# UBC5 – Ubiquitin-conjugating enzyme E2 5 in Arabidopsis thaliana

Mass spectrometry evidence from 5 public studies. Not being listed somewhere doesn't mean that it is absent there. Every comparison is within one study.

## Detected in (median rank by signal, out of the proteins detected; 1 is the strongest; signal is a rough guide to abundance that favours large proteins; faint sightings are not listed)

- seedling [#2800 of 6300 (2 studies, 1700 to 4000)]
- leaf [#2800 of 4300 (1 study)]

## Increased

- carbon starvation vs control with carbon, in atg5 knockout, in Arabidopsis thaliana plants: 2x (n=4)
- nitrogen starvation vs control with nitrogen, in atg5 knockout, in Arabidopsis thaliana plants: 1.8x (n=4)
- carbon starvation vs control with carbon, in atg7 knockout, in Arabidopsis thaliana plants: 2.4x (n=4)
- nitrogen starvation vs control with nitrogen, in atg7 knockout, in Arabidopsis thaliana plants: 1.7x (n=4); this study has 2 more such comparisons

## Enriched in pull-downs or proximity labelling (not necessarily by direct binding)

- AHA-labelled click enrichment vs no-AHA control, in click-enriched newly synthesized proteins from Arabidopsis thaliana seedlings: 2.3x (n=4)